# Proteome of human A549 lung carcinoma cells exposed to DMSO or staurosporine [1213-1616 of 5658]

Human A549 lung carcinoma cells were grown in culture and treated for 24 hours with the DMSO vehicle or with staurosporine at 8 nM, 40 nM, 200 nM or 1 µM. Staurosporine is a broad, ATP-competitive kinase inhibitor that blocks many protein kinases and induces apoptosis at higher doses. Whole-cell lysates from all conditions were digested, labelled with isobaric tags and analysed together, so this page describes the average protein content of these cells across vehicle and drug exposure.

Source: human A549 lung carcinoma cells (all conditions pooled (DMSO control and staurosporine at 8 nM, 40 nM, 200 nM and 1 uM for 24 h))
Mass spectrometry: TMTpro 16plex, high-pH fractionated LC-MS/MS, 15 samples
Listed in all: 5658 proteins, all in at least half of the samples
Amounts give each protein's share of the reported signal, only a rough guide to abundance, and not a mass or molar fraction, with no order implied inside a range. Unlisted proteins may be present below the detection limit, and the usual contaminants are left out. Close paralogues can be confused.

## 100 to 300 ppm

| gene | accession | name |
| --- | --- | --- |
| ABCC3 | O15438 | ATP-binding cassette sub-family C member 3 |
| ABR | Q12979 | Active breakpoint cluster region-related protein |
| ADAM10 | O14672 | Disintegrin and metalloproteinase domain-containing protein 10 |
| ADK | P55263 | Adenosine kinase |
| ADNP | Q9H2P0 | Activity-dependent neuroprotector homeobox protein |
| ADRM1 | Q16186 | Proteasomal ubiquitin receptor ADRM1 |
| AGFG1 | P52594 | Arf-GAP domain and FG repeat-containing protein 1 |
| AIP | O00170 | AH receptor-interacting protein |
| ALDH16A1 | Q8IZ83 | Aldehyde dehydrogenase family 16 member A1 |
| ALDH4A1 | P30038 | Delta-1-pyrroline-5-carboxylate dehydrogenase, mitochondrial |
| ALDH9A1 | P49189 | 4-trimethylaminobutyraldehyde dehydrogenase |
| ALYREF | Q86V81 | THO complex subunit 4 |
| ANAPC7 | Q9UJX3 | Anaphase-promoting complex subunit 7 |
| ANKFY1 | Q9P2R3 | Rabankyrin-5 |
| ANLN | Q9NQW6 | Anillin |
| AP1M1 | Q9BXS5 | AP-1 complex subunit mu-1 |
| AP2A2 | O94973 | AP-2 complex subunit alpha-2 |
| APEH | P13798 | Acylamino-acid-releasing enzyme |
| API5 | Q9BZZ5 | Apoptosis inhibitor 5 |
| ARHGAP17 | Q68EM7 | Rho GTPase-activating protein 17 |
| ARHGEF2 | Q92974 | Rho guanine nucleotide exchange factor 2 |
| ARIH1 | Q9Y4X5 | E3 ubiquitin-protein ligase ARIH1 |
| ARL1 | P40616 | ADP-ribosylation factor-like protein 1 |
| ARPC5L | Q9BPX5 | Actin-related protein 2/3 complex subunit 5-like protein |
| ARPIN | Q7Z6K5 | Arpin |
| ASCC3 | Q8N3C0 | Activating signal cointegrator 1 complex subunit 3 |
| ASH2L | Q9UBL3 | Set1/Ash2 histone methyltransferase complex subunit ASH2 |
| ATL3 | Q6DD88 | Atlastin-3 |
| ATP13A1 | Q9HD20 | Endoplasmic reticulum transmembrane helix translocase |
| ATP5MK | Q96IX5 | ATP synthase F(0) complex subunit k, mitochondrial |
| ATXN10 | Q9UBB4 | Ataxin-10 |
| AUP1 | Q9Y679 | Lipid droplet-regulating VLDL assembly factor AUP1 |
| BAG6 | P46379 | Large proline-rich protein BAG6 |
| BAIAP2L1 | Q9UHR4 | BAR/IMD domain-containing adapter protein 2-like 1 |
| BANF1 | O75531 | Barrier-to-autointegration factor |
| BASP1 | P80723 | Brain acid soluble protein 1 |
| BCCIP | Q9P287 | BRCA2 and CDKN1A-interacting protein |
| BIRC6 | Q9NR09 | Dual E2 ubiquitin-conjugating enzyme/E3 ubiquitin-protein ligase BIRC6 |
| BMS1 | Q14692 | Ribosome biogenesis protein BMS1 homolog |
| BSG | P35613 | Basigin |
| BYSL | Q13895 | Bystin |
| BZW2 | Q9Y6E2 | eIF5-mimic protein 1 |
| CARM1 | Q86X55 | Histone-arginine methyltransferase CARM1 |
| CAT | P04040 | Catalase |
| CAV1 | Q03135 | Caveolin-1 |
| CAVIN3 | Q969G5 | Caveolae-associated protein 3 |
| CCDC124 | Q96CT7 | Coiled-coil domain-containing protein 124 |
| CCN1 | O00622 | CCN family member 1 |
| CCNB1 | P14635 | G2/mitotic-specific cyclin-B1 |
| CCS | O14618 | Copper chaperone for superoxide dismutase |
| CD9 | P21926 | CD9 antigen |
| CDC42 | P60953 | Cell division control protein 42 homolog |
| CDC5L | Q99459 | Cell division cycle 5-like protein |
| CDC73 | Q6P1J9 | Parafibromin |
| CEBPZ | Q03701 | CCAAT/enhancer-binding protein zeta |
| CENPF | P49454 | Centromere protein F |
| CHD1 | O14646 | Chromodomain-helicase-DNA-binding protein 1 |
| CHERP | Q8IWX8 | Calcium homeostasis endoplasmic reticulum protein |
| CIAPIN1 | Q6FI81 | Anamorsin |
| CLPX | O76031 | ATP-dependent clpX-like chaperone, mitochondrial |
| CMBL | Q96DG6 | Carboxymethylenebutenolidase homolog |
| CNBP | P62633 | CCHC-type zinc finger nucleic acid binding protein |
| CNN2 | Q99439 | Calponin-2 |
| CNOT1 | A5YKK6 | CCR4-NOT transcription complex subunit 1 |
| COA3 | Q9Y2R0 | Cytochrome c oxidase assembly factor 3 homolog, mitochondrial |
| COLGALT1 | Q8NBJ5 | Procollagen galactosyltransferase 1 |
| COPS5 | Q92905 | COP9 signalosome complex subunit 5 |
| CORO1B | Q9BR76 | Coronin-1B |
| COX6B1 | P14854 | Cytochrome c oxidase subunit 6B1 |
| COX6C | P09669 | Cytochrome c oxidase subunit 6C |
| COX7B | P24311 | Cytochrome c oxidase subunit 7B, mitochondrial |
| CPD | O75976 | Carboxypeptidase D |
| CPSF1 | Q10570 | Cleavage and polyadenylation specificity factor subunit 1 |
| CPSF3 | Q9UKF6 | Cleavage and polyadenylation specificity factor subunit 3 |
| CPT1A | P50416 | Carnitine O-palmitoyltransferase 1, liver isoform |
| CRK | P46108 | Adapter molecule crk |
| CRKL | P46109 | Crk-like protein |
| CTBP2 | P56545 | C-terminal-binding protein 2 |
| CTNNBL1 | Q8WYA6 | Beta-catenin-like protein 1 |
| CTSZ | Q9UBR2 | Cathepsin Z |
| CUL1 | Q13616 | Cullin-1 |
| CYB5R3 | P00387 | NADH-cytochrome b5 reductase 3 |
| CYRIB | Q9NUQ9 | CYFIP-related Rac1 interactor B |
| DCTN3 | O75935 | Dynactin subunit 3 |
| DDT/DDTL | P30046 | D-dopachrome decarboxylase |
| DDX24 | Q9GZR7 | ATP-dependent RNA helicase DDX24 |
| DECR1 | Q16698 | 2,4-dienoyl-CoA reductase [(3E)-enoyl-CoA-producing], mitochondrial |
| DENR | O43583 | Density-regulated protein |
| DFFA | O00273 | DNA fragmentation factor subunit alpha |
| DHCR7 | Q9UBM7 | 7-dehydrocholesterol reductase |
| DHX37 | Q8IY37 | Probable ATP-dependent RNA helicase DHX37 |
| DIABLO | Q9NR28 | Diablo IAP-binding mitochondrial protein |
| DIS3 | Q9Y2L1 | Exosome complex exonuclease RRP44 |
| DLAT | P10515 | Dihydrolipoyllysine-residue acetyltransferase component of pyruvate dehydrogenase complex, mitochondrial |
| DNAAF10 | Q96MX6 | Dynein axonemal assembly factor 10 |
| DNAAF5 | Q86Y56 | Dynein axonemal assembly factor 5 |
| DNAJC2 | Q99543 | DnaJ homolog subfamily C member 2 |
| DOCK10 | Q96BY6 | Dedicator of cytokinesis protein 10 |
| DOCK5 | Q9H7D0 | Dedicator of cytokinesis protein 5 |
| DPYSL5 | Q9BPU6 | Dihydropyrimidinase-related protein 5 |
| DST | Q03001 | Dystonin |
| DUT | P33316 | Deoxyuridine 5'-triphosphate nucleotidohydrolase, mitochondrial |
| DYNC1LI2 | O43237 | Cytoplasmic dynein 1 light intermediate chain 2 |
| EDC4 | Q6P2E9 | Enhancer of mRNA-decapping protein 4 |
| EIF2B5 | Q13144 | Translation initiation factor eIF2B subunit epsilon |
| EIF3G | O75821 | Eukaryotic translation initiation factor 3 subunit G |
| EIF3J | O75822 | Eukaryotic translation initiation factor 3 subunit J |
| EIF3K | Q9UBQ5 | Eukaryotic translation initiation factor 3 subunit K |
| EIF4E | P06730 | Eukaryotic translation initiation factor 4E |
| EMC2 | Q15006 | ER membrane protein complex subunit 2 |
| EMC8 | O43402 | ER membrane protein complex subunit 8 |
| ERLIN1 | O75477 | Erlin-1 |
| ERLIN2 | O94905 | Erlin-2 |
| EXOC4 | Q96A65 | Exocyst complex component 4 |
| FARP2 | O94887 | FERM, ARHGEF and pleckstrin domain-containing protein 2 |
| FARSA | Q9Y285 | Phenylalanine--tRNA ligase alpha subunit |
| FERMT2 | Q96AC1 | Fermitin family homolog 2 |
| FKBP15 | Q5T1M5 | FK506-binding protein 15 |
| FKBP9 | O95302 | Peptidyl-prolyl cis-trans isomerase FKBP9 |
| FN1 | P02751 | Fibronectin |
| FTSJ3 | Q8IY81 | pre-rRNA 2'-O-ribose RNA methyltransferase FTSJ3 |
| FXR2 | P51116 | RNA-binding protein FXR2 |
| GAA | P10253 | Lysosomal alpha-glucosidase |
| GALK1 | P51570 | Galactokinase |
| GALM | Q96C23 | Galactose mutarotase |
| GGCT | O75223 | Gamma-glutamylcyclotransferase |
| GNAI3 | P08754 | Guanine nucleotide-binding protein G(i) subunit alpha-3 |
| GNB1 | P62873 | Guanine nucleotide-binding protein G(I)/G(S)/G(T) subunit beta-1 |
| GNL3 | Q9BVP2 | Guanine nucleotide-binding protein-like 3 |
| GOLGA2 | Q08379 | Golgin subfamily A member 2 |
| GOPC | Q9HD26 | Golgi-associated PDZ and coiled-coil motif-containing protein |
| GOSR1 | O95249 | Golgi SNAP receptor complex member 1 |
| GPS1 | Q13098 | COP9 signalosome complex subunit 1 |
| GRHPR | Q9UBQ7 | Glyoxylate reductase/hydroxypyruvate reductase |
| GRWD1 | Q9BQ67 | Glutamate-rich WD repeat-containing protein 1 |
| GSN | P06396 | Gelsolin |
| GTF2F1 | P35269 | General transcription factor IIF subunit 1 |
| GTF2F2 | P13984 | General transcription factor IIF subunit 2 |
| H1-0 | P07305 | Histone H1.0 |
| H1-10 | Q92522 | Histone H1.10 |
| H1-3 | P16402 | Histone H1.3 |
| H2AZ2/H2AZ1 | Q71UI9 | Histone H2A.V |
| HAT1 | O14929 | Histone acetyltransferase type B catalytic subunit |
| HEBP1 | Q9NRV9 | Heme-binding protein 1 |
| HERC4 | Q5GLZ8 | Probable E3 ubiquitin-protein ligase HERC4 |
| HINT2 | Q9BX68 | Adenosine 5'-monophosphoramidase HINT2 |
| HNRNPH3 | P31942 | Heterogeneous nuclear ribonucleoprotein H3 |
| HOOK3 | Q86VS8 | Protein Hook homolog 3 |
| HPGD | P15428 | 15-hydroxyprostaglandin dehydrogenase [NAD(+)] |
| HSD17B11 | Q8NBQ5 | Estradiol 17-beta-dehydrogenase 11 |
| HSD17B12 | Q53GQ0 | Very-long-chain 3-oxoacyl-CoA reductase |
| HSDL2 | Q6YN16 | Hydroxysteroid dehydrogenase-like protein 2 |
| HSPA4L | O95757 | Heat shock 70 kDa protein 4L |
| IDI1 | Q13907 | Isopentenyl-diphosphate Delta-isomerase 1 |
| IGF2BP3 | O00425 | Insulin-like growth factor 2 mRNA-binding protein 3 |
| IGF2R | P11717 | Cation-independent mannose-6-phosphate receptor |
| ILK | Q13418 | Scaffold protein ILK |
| ILKAP | Q9H0C8 | Integrin-linked kinase-associated serine/threonine phosphatase 2C |
| ILVBL | A1L0T0 | 2-hydroxyacyl-CoA lyase 2 |
| IST1 | P53990 | IST1 homolog |
| ISYNA1 | Q9NPH2 | Inositol-3-phosphate synthase 1 |
| ITGA6 | P23229 | Integrin alpha-6 |
| KIF21A | Q7Z4S6 | Kinesin-like protein KIF21A |
| KLC2 | Q9H0B6 | Kinesin light chain 2 |
| KPNA1 | P52294 | Importin subunit alpha-5 |
| LAMC1 | P11047 | Laminin subunit gamma-1 |
| LETM1 | O95202 | Mitochondrial proton/calcium exchanger protein |
| LIG1 | P18858 | DNA ligase 1 |
| LIMS1 | P48059 | LIM and senescent cell antigen-like-containing domain protein 1 |
| LMO7 | Q8WWI1 | LIM domain only protein 7 |
| LRPAP1 | P30533 | Alpha-2-macroglobulin receptor-associated protein |
| LRRFIP1 | Q32MZ4 | Leucine-rich repeat flightless-interacting protein 1 |
| LYPLA2 | O95372 | Acyl-protein thioesterase 2 |
| MAD1L1 | Q9Y6D9 | Mitotic spindle assembly checkpoint protein MAD1 |
| MAGOHB/MAGOH | Q96A72 | Protein mago nashi homolog 2 |
| MAPK1 | P28482 | Mitogen-activated protein kinase 1 |
| MARCKS | P29966 | Myristoylated alanine-rich C-kinase substrate |
| MCTS1 | Q9ULC4 | Malignant T-cell-amplified sequence 1 |
| MCU | Q8NE86 | Calcium uniporter protein, mitochondrial |
| ME2 | P23368 | NAD-dependent malic enzyme, mitochondrial |
| MESD | Q14696 | LRP chaperone MESD |
| METAP1 | P53582 | Methionine aminopeptidase 1 |
| MGST1 | P10620 | Microsomal glutathione S-transferase 1 |
| MID1 | O15344 | E3 ubiquitin-protein ligase Midline-1 |
| MIX23 | Q4VC31 | Protein MIX23 |
| MON2 | Q7Z3U7 | Protein MON2 homolog |
| MPHOSPH10 | O00566 | U3 small nucleolar ribonucleoprotein protein MPP10 |
| MPST | P25325 | 3-mercaptopyruvate sulfurtransferase |
| MRPL15 | Q9P015 | Large ribosomal subunit protein uL15m |
| MRPL37 | Q9BZE1 | Large ribosomal subunit protein mL37 |
| MRPL43 | Q8N983 | Large ribosomal subunit protein mL43 |
| MRPL45 | Q9BRJ2 | Large ribosomal subunit protein mL45 |
| MRPL47 | Q9HD33 | Large ribosomal subunit protein uL29m |
| MRPS15 | P82914 | Small ribosomal subunit protein uS15m |
| MRPS25 | P82663 | Small ribosomal subunit protein mS25 |
| MRPS26 | Q9BYN8 | Small ribosomal subunit protein mS26 |
| MRPS30 | Q9NP92 | Large ribosomal subunit protein mL65 |
| MRPS34 | P82930 | Small ribosomal subunit protein mS34 |
| MRPS5 | P82675 | Small ribosomal subunit protein uS5m |
| MRPS9 | P82933 | Small ribosomal subunit protein uS9m |
| MTCH2 | Q9Y6C9 | Mitochondrial carrier homolog 2 |
| MTCL1 | Q9Y4B5 | Microtubule cross-linking factor 1 |
| MTOR | P42345 | Serine/threonine-protein kinase mTOR |
| MYO5A | Q9Y4I1 | Unconventional myosin-Va |
| NAGK | Q9UJ70 | N-acetyl-D-glucosamine kinase |
| NAP1L4 | Q99733 | Nucleosome assembly protein 1-like 4 |
| NAXE | Q8NCW5 | NAD(P)H-hydrate epimerase |
| NCAPG | Q9BPX3 | Condensin complex subunit 3 |
| NCEH1 | Q6PIU2 | Neutral cholesterol ester hydrolase 1 |
| NCKAP1 | Q9Y2A7 | Nck-associated protein 1 |
| NCLN | Q969V3 | BOS complex subunit NCLN |
| NDUFA10 | O95299 | NADH dehydrogenase [ubiquinone] 1 alpha subcomplex subunit 10, mitochondrial |
| NDUFA8 | P51970 | NADH dehydrogenase [ubiquinone] 1 alpha subcomplex subunit 8 |
| NDUFAF2 | Q8N183 | NADH dehydrogenase [ubiquinone] 1 alpha subcomplex assembly factor 2 |
| NDUFB4 | O95168 | NADH dehydrogenase [ubiquinone] 1 beta subcomplex subunit 4 |
| NDUFS8 | O00217 | NADH dehydrogenase [ubiquinone] iron-sulfur protein 8, mitochondrial |
| NKRF | O15226 | NF-kappa-B-repressing factor |
| NLN | Q9BYT8 | Neurolysin, mitochondrial |
| NLRP2 | Q9NX02 | NACHT, LRR and PYD domains-containing protein 2 |
| NMT1 | P30419 | Glycylpeptide N-tetradecanoyltransferase 1 |
| NNT | Q13423 | NAD(P) transhydrogenase, mitochondrial |
| NOL11 | Q9H8H0 | Nucleolar protein 11 |
| NOL6 | Q9H6R4 | Nucleolar protein 6 |
| NPTN | Q9Y639 | Neuroplastin |
| NT5DC1 | Q5TFE4 | 5'-nucleotidase domain-containing protein 1 |
| NUDT5 | Q9UKK9 | ADP-sugar pyrophosphatase |
| NUFIP2 | Q7Z417 | FMR1-interacting protein NUFIP2 |
| NUP107 | P57740 | Nuclear pore complex protein Nup107 |
| NUP214 | P35658 | Nuclear pore complex protein Nup214 |
| NUP58 | Q9BVL2 | Nucleoporin p58/p45 |
| NUP62 | P37198 | Nuclear pore glycoprotein p62 |
| NUP85 | Q9BW27 | Nuclear pore complex protein Nup85 |
| NUTF2 | P61970 | Nuclear transport factor 2 |
| OAS3 | Q9Y6K5 | 2'-5'-oligoadenylate synthase 3 |
| OCIAD1 | Q9NX40 | OCIA domain-containing protein 1 |
| OCIAD2 | Q56VL3 | OCIA domain-containing protein 2 |
| PAK4 | O96013 | Serine/threonine-protein kinase PAK 4 |
| PARD3 | Q8TEW0 | Partitioning defective 3 homolog |
| PARP4 | Q9UKK3 | Protein mono-ADP-ribosyltransferase PARP4 |
| PAWR | Q96IZ0 | PRKC apoptosis WT1 regulator protein |
| PCMT1 | P22061 | Protein-L-isoaspartate(D-aspartate) O-methyltransferase |
| PCNP | Q8WW12 | PEST proteolytic signal-containing nuclear protein |
| PCYOX1 | Q9UHG3 | Prenylcysteine oxidase 1 |
| PDCD10 | Q9BUL8 | Programmed cell death protein 10 |
| PDHB | P11177 | Pyruvate dehydrogenase E1 component subunit beta, mitochondrial |
| PDLIM7 | Q9NR12 | PDZ and LIM domain protein 7 |
| PFDN5 | Q99471 | Prefoldin subunit 5 |
| PFDN6 | O15212 | Prefoldin subunit 6 |
| PFN2 | P35080 | Profilin-2 |
| PGM3 | O95394 | Phosphoacetylglucosamine mutase |
| PHPT1 | Q9NRX4 | 14 kDa phosphohistidine phosphatase |
| PIP4K2C | Q8TBX8 | Phosphatidylinositol 5-phosphate 4-kinase type-2 gamma |
| PITPNA | Q00169 | Phosphatidylinositol transfer protein alpha isoform |
| PITPNB | P48739 | Phosphatidylinositol transfer protein beta isoform |
| PLAA | Q9Y263 | Phospholipase A-2-activating protein |
| PLOD3 | O60568 | Multifunctional procollagen lysine hydroxylase and glycosyltransferase LH3 |
| PLPBP | O94903 | Pyridoxal phosphate homeostasis protein |
| PMPCB | O75439 | Mitochondrial-processing peptidase subunit beta |
| PMVK | Q15126 | Phosphomevalonate kinase |
| PNO1 | Q9NRX1 | RNA-binding protein PNO1 |
| PNP | P00491 | Purine nucleoside phosphorylase |
| PODXL | O00592 | Podocalyxin |
| POLR1A | O95602 | DNA-directed RNA polymerase I subunit RPA1 |
| POLR1C | O15160 | DNA-directed RNA polymerases I and III subunit RPAC1 |
| POLR2B | P30876 | DNA-directed RNA polymerase II subunit RPB2 |
| PON2 | Q15165 | Serum paraoxonase/arylesterase 2 |
| PPAN | Q9NQ55 | Suppressor of SWI4 1 homolog |
| PPAT | Q06203 | Amidophosphoribosyltransferase |
| PPFIA1 | Q13136 | Liprin-alpha-1 |
| PPIF | P30405 | Peptidyl-prolyl cis-trans isomerase F, mitochondrial |
| PPIL1 | Q9Y3C6 | Peptidyl-prolyl cis-trans isomerase-like 1 |
| PPP1R7 | Q15435 | Protein phosphatase 1 regulatory subunit 7 |
| PPP1R8 | Q12972 | Nuclear inhibitor of protein phosphatase 1 |
| PPP2CA | P67775 | Serine/threonine-protein phosphatase 2A catalytic subunit alpha isoform |
| PPP3CA | Q08209 | Protein phosphatase 3 catalytic subunit alpha |
| PRKCA | P17252 | Protein kinase C alpha type |
| PRMT3 | O60678 | Protein arginine N-methyltransferase 3 |
| PRPF3 | O43395 | U4/U6 small nuclear ribonucleoprotein Prp3 |
| PRPF4 | O43172 | U4/U6 small nuclear ribonucleoprotein Prp4 |
| PRPSAP2 | O60256 | Phosphoribosyl pyrophosphate synthase-associated protein 2 |
| PRRC1 | Q96M27 | Protein PRRC1 |
| PSAP | P07602 | Prosaposin |
| PSIP1 | O75475 | PC4 and SFRS1-interacting protein |
| PSMD10 | O75832 | 26S proteasome non-ATPase regulatory subunit 10 |
| PSME2 | Q9UL46 | Proteasome activator complex subunit 2 |
| PTCD3 | Q96EY7 | Small ribosomal subunit protein mS39 |
| PTPA | Q15257 | Serine/threonine-protein phosphatase 2A activator |
| PUM3 | Q15397 | Pumilio homolog 3 |
| PUS1 | Q9Y606 | Pseudouridylate synthase 1 homolog |
| PXN | P49023 | Paxillin |
| RAB35 | Q15286 | Ras-related protein Rab-35 |
| RAB3GAP1 | Q15042 | Rab3 GTPase-activating protein catalytic subunit |
| RAB3GAP2 | Q9H2M9 | Rab3 GTPase-activating protein non-catalytic subunit |
| RAB8A | P61006 | Ras-related protein Rab-8A |
| RAD23B | P54727 | UV excision repair protein RAD23 homolog B |
| RBM12 | Q9NTZ6 | RNA-binding protein 12 |
| RBM3 | P98179 | RNA-binding protein 3 |
| RCN2 | Q14257 | Reticulocalbin-2 |
| REEP5 | Q00765 | Receptor expression-enhancing protein 5 |
| RETSAT | Q6NUM9 | All-trans-retinol 13,14-reductase |
| RFC4 | P35249 | Replication factor C subunit 4 |
| RHEB | Q15382 | GTP-binding protein Rheb |
| RHPN2 | Q8IUC4 | Rhophilin-2 |
| RIC8A | Q9NPQ8 | Chaperone Ric-8A |
| RNASEH2A | O75792 | Ribonuclease H2 subunit A |
| RNF40 | O75150 | E3 ubiquitin-protein ligase BRE1B |
| RPF2 | Q9H7B2 | Ribosome production factor 2 homolog |
| RRP1B | Q14684 | Ribosomal RNA processing protein 1 homolog B |
| RRP8 | O43159 | Ribosomal RNA-processing protein 8 |
| RUFY1 | Q96T51 | RUN and FYVE domain-containing protein 1 |
| SAFB | Q15424 | Scaffold attachment factor B1 |
| SAFB2 | Q14151 | Scaffold attachment factor B2 |
| SART1 | O43290 | U4/U6.U5 tri-snRNP-associated protein 1 |
| SCAMP2 | O15127 | Secretory carrier-associated membrane protein 2 |
| SCP2 | P22307 | Sterol carrier protein 2 |
| SDF4 | Q9BRK5 | 45 kDa calcium-binding protein |
| SEH1L | Q96EE3 | Nucleoporin SEH1 |
| SERPINB9 | P50453 | Serpin B9 |
| SERPINE1 | P05121 | Plasminogen activator inhibitor 1 |
| SGPL1 | O95470 | Sphingosine-1-phosphate lyase 1 |
| SGTA | O43765 | Small glutamine-rich tetratricopeptide repeat-containing protein alpha |
| SH3GL1 | Q99961 | Endophilin-A2 |
| SH3GLB2 | Q9NR46 | Endophilin-B2 |
| SHC1 | P29353 | SHC-transforming protein 1 |
| SHMT1 | P34896 | Serine hydroxymethyltransferase, cytosolic |
| SLC25A10 | Q9UBX3 | Mitochondrial dicarboxylate carrier |
| SLC2A1 | P11166 | Solute carrier family 2, facilitated glucose transporter member 1 |
| SMCHD1 | A6NHR9 | Structural maintenance of chromosomes flexible hinge domain-containing protein 1 |
| SMU1 | Q2TAY7 | WD40 repeat-containing protein SMU1 |
| SNW1 | Q13573 | SNW domain-containing protein 1 |
| SNX3 | O60493 | Sorting nexin-3 |
| SPAG7 | O75391 | Sperm-associated antigen 7 |
| SPCS2 | Q15005 | Signal peptidase complex subunit 2 |
| SRI | P30626 | Sorcin |
| SRM | P19623 | Spermidine synthase |
| SRSF10 | O75494 | Serine/arginine-rich splicing factor 10 |
| SRSF2 | Q01130 | Serine/arginine-rich splicing factor 2 |
| SRSF4 | Q08170 | Serine/arginine-rich splicing factor 4 |
| SSR4 | P51571 | Translocon-associated protein subunit delta |
| STOML2 | Q9UJZ1 | Stomatin-like protein 2, mitochondrial |
| STXBP3 | O00186 | Syntaxin-binding protein 3 |
| SUMO1 | P63165 | Small ubiquitin-related modifier 1 |
| SUPT6H | Q7KZ85 | Transcription elongation factor SPT6 |
| SYAP1 | Q96A49 | Synapse-associated protein 1 |
| TACC1 | O75410 | Transforming acidic coiled-coil-containing protein 1 |
| TACO1 | Q9BSH4 | Translational activator of cytochrome c oxidase 1 |
| TAOK1 | Q7L7X3 | Serine/threonine-protein kinase TAO1 |
| TARDBP | Q13148 | TAR DNA-binding protein 43 |
| TAX1BP3 | O14907 | Tax1-binding protein 3 |
| TFG | Q92734 | Protein TFG |
| TGFBI | Q15582 | Transforming growth factor-beta-induced protein ig-h3 |
| THOC2 | Q8NI27 | THO complex subunit 2 |
| THUMPD1 | Q9NXG2 | THUMP domain-containing protein 1 |
| TIAL1 | Q01085 | Nucleolysin TIAR |
| TIPRL | O75663 | TIP41-like protein |
| TM9SF2 | Q99805 | Transmembrane 9 superfamily member 2 |
| TM9SF3 | Q9HD45 | Transmembrane 9 superfamily member 3 |
| TMED4 | Q7Z7H5 | Transmembrane emp24 domain-containing protein 4 |
| TMEM214 | Q6NUQ4 | Transmembrane protein 214 |
| TMEM33 | P57088 | Transmembrane protein 33 |
| TMTC3 | Q6ZXV5 | Protein O-mannosyl-transferase TMTC3 |
| TNFAIP2 | Q03169 | Tumor necrosis factor alpha-induced protein 2 |
| TNFSF13B | Q9Y275 | Tumor necrosis factor ligand superfamily member 13B |
| TNPO3 | Q9Y5L0 | Transportin-3 |
| TPP2 | P29144 | Tripeptidyl-peptidase 2 |
| TPX2 | Q9ULW0 | Targeting protein for Xklp2 |
| TRAPPC3 | O43617 | Trafficking protein particle complex subunit 3 |
| TRIP10 | Q15642 | Cdc42-interacting protein 4 |
| TRIP12 | Q14669 | E3 ubiquitin-protein ligase TRIP12 |
| TRMT10C | Q7L0Y3 | tRNA methyltransferase 10 homolog C |
| TRNT1 | Q96Q11 | CCA tRNA nucleotidyltransferase 1, mitochondrial |
| TSFM | P43897 | Elongation factor Ts, mitochondrial |
| TSN | Q15631 | Translin |
| TSNAX | Q99598 | Translin-associated protein X |
| TUBG1/TUBG2 | P23258 | Tubulin gamma-1 chain |
| TXLNA | P40222 | Alpha-taxilin |
| TXNL1 | O43396 | Thioredoxin-like protein 1 |
| UBA6 | A0AVT1 | Ubiquitin-like modifier-activating enzyme 6 |
| UBE2G1 | P62253 | Ubiquitin-conjugating enzyme E2 G1 |
| UBE2K | P61086 | Ubiquitin-conjugating enzyme E2 K |
| UBE2V1 | Q13404 | Ubiquitin-conjugating enzyme E2 variant 1 |
| UBLCP1 | Q8WVY7 | Ubiquitin-like domain-containing CTD phosphatase 1 |
| UBQLN4 | Q9NRR5 | Ubiquilin-4 |
| UFC1 | Q9Y3C8 | Ubiquitin-fold modifier-conjugating enzyme 1 |
| USP15 | Q9Y4E8 | Ubiquitin carboxyl-terminal hydrolase 15 |
| UTP14A | Q9BVJ6 | U3 small nucleolar RNA-associated protein 14 homolog A |
| UTP18 | Q9Y5J1 | U3 small nucleolar RNA-associated protein 18 homolog |
| UTP20 | O75691 | Small subunit processome component 20 homolog |
| UTP4 | Q969X6 | U3 small nucleolar RNA-associated protein 4 homolog |
| VAPB | O95292 | Vesicle-associated membrane protein-associated protein B/C |
| VIRMA | Q69YN4 | Protein virilizer homolog |
| VPS4B | O75351 | Vacuolar protein sorting-associated protein 4B |
| WASHC5 | Q12768 | WASH complex subunit 5 |
| WDHD1 | O75717 | WD repeat and HMG-box DNA-binding protein 1 |
| WDR43 | Q15061 | WD repeat-containing protein 43 |
| WDR45 | Q9Y484 | WD repeat domain phosphoinositide-interacting protein 4 |
| XPOT | O43592 | Exportin-T |
| XRCC1 | P18887 | DNA repair protein XRCC1 |
| YBX1 | P67809 | Y-box-binding protein 1 |
| YLPM1 | P49750 | YLP motif-containing protein 1 |
| YTHDC1 | Q96MU7 | YTH domain-containing protein 1 |
| ZC3H15 | Q8WU90 | Zinc finger CCCH domain-containing protein 15 |
| ZMPSTE24 | O75844 | CAAX prenyl protease 1 homolog |
| ZNF638 | Q14966 | Zinc finger protein 638 |